**Rattus norvegicus Fam171a2 Family with sequence similarity 171, member A2**

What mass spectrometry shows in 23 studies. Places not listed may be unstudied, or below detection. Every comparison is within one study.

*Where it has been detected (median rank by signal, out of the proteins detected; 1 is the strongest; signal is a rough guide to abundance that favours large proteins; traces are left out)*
• nucleus accumbens — #1600 of 5900 (2 studies, 980 to 2200)
• cortical neurons — #1400 of 3300 (2 studies, 990 to 1900)
• brain — #1800 of 3900 (3 studies, 1700 to 2700)
• cerebellum molecular layer — #2000 of 5100 (1 study)
• frontal cortex — #2300 of 5800 (2 studies, 1600 to 3000)
• medial amygdala — #2200 of 4500 (1 study)
• hippocampus — #2600 of 5200 (6 studies, 2200 to 3100)
• cerebellar white matter — #2800 of 4900 (1 study)
• medial prefrontal cortex — #2700 of 4500 (1 study)
• neurointermediate lobe of pituitary — #4600 of 7400 (2 studies, 3800 to 5400)
• heart primordium — #4900 of 7200 (1 study)

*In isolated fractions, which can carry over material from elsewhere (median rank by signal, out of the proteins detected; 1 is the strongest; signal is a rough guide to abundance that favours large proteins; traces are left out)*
• L6 myoblasts, membranes — #690 of 6200 (1 study)

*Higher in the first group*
• 1 day of differentiation vs undifferentiated myoblasts, in membrane-enriched fraction of rat L6 myoblast cell line differentiated into myotubes: 1.3× (n=3)
• 3 days of differentiation vs undifferentiated myoblasts, in membrane-enriched fraction of rat L6 myoblast cell line differentiated into myotubes: 1.6× (n=3)
• 7-day myotubes vs undifferentiated myoblasts, in membrane-enriched fraction of rat L6 myoblast cell line differentiated into myotubes: 1.9× (n=3)

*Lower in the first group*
• thapsigargin 200 nM (16 h) vs untreated, in rat INS-1E insulinoma cells: 2× (n=2)
• thapsigargin 200 nM (24 h) vs untreated, in rat INS-1E insulinoma cells: 2.3× (n=2)

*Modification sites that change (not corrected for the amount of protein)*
• S475 and/or S479 phosphorylation (D3ZT47): thapsigargin vs untreated, in differentiated rat L6 myotubes: 2.4× higher (n=4)
• S666 phosphorylation (D3ZT47): hyperosmotic stress vs untreated, in differentiated rat L6 myotubes: 2× lower (n=3)
• S773 phosphorylation (D3ZT47): hyperosmotic stress vs untreated, in differentiated rat L6 myotubes: 2.1× higher (n=3)
• S785 phosphorylation (D3ZT47): myocardial hypertrophy and fibrosis model vs control, in rat cardiac cells in an in vitro model of myocardial hypertrophy and fibrosis: 3.1× lower (n=3)
• S788 phosphorylation (D3ZT47): aripiprazole vs untreated, in differentiated rat L6 myotubes: 1.9× lower (n=4)